## SAOUHSC_00468, RidA family protein, Staphylococcus aureus

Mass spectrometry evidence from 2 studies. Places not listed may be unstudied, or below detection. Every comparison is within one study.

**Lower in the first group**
- monensin-resistant mutant 2 vs susceptible parent strain [Staphylococcus aureus USA300 JE2 strains grown in Mueller-Hinton broth]: 1.9x (n=2)
- monensin-resistant mutant 3 vs susceptible parent strain [Staphylococcus aureus USA300 JE2 strains grown in Mueller-Hinton broth]: 1.4x (n=2)
- monensin-resistant mutant 4 vs susceptible parent strain [Staphylococcus aureus USA300 JE2 strains grown in Mueller-Hinton broth]: 2.4x (n=2)
- 3.13 µM I16 vs DMSO, stationary phase [Staphylococcus aureus NCTC 8325 cultures in stationary growth phase]: 2.1x (n=3)